## Mycolicibacterium smegmatis Large ribosomal subunit protein uL1 (rplA) [A0QS46]

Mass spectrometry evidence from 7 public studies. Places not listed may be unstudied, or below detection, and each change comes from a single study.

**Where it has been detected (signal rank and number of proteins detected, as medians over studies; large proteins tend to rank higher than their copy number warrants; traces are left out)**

• cultured cells: #67 of 2800 (7 studies, 11 to 470)

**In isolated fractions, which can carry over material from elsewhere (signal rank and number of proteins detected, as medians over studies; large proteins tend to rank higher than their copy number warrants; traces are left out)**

• cultured cells, ribosomes: #23 of 3100 (1 study)

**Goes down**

• Mycolicibacterium smegmatis mc2155 altRP deletion mutant complemented with altRP in trans cultures vs Mycolicibacterium smegmatis mc2155 altRP operon deletion mutant cultures | altRP complement vs ΔaltRP mutant, both zinc-limited | 2× (n=3)